== Zinc finger protein 721 (ZNF721), Homo sapiens [Q8TF20] ==

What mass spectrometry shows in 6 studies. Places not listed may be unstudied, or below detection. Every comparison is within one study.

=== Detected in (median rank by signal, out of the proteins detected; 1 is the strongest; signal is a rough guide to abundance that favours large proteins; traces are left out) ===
- urinary bladder: #260 of 1600 (1 study)
- D283 Med cells: #5900 of 9600 (1 study)
- MCF7 cells: #5700 of 8600 (1 study)

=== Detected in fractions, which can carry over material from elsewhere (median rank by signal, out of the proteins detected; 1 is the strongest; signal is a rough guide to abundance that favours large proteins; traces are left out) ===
- HEK293T cells, microsomes: #550 of 5600 (1 study)

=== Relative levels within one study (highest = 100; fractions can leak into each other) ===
- fractions of HEK293T cells: microsomes 100, SEC61b-positive ER membrane vesicles 44, whole 38

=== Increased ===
- imatinib-resistant ImR vs parental K562, both drug-free, in human K562 chronic myeloid leukemia cells and their imatinib-resistant derivative ImR: 1.4-fold (n=4)

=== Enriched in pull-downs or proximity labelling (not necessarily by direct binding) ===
- EdU-biotin nascent DNA pull-down vs no biotin-azide control, in nascent DNA iPOND pull-downs from human HCT116 cells: quantified only in untreated (n=3)

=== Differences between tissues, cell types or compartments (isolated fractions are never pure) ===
- microsomes vs cell lysate, in human HEK293T cells expressing cleavable epitope-tagged SEC61b: 2.6-fold higher (n=3)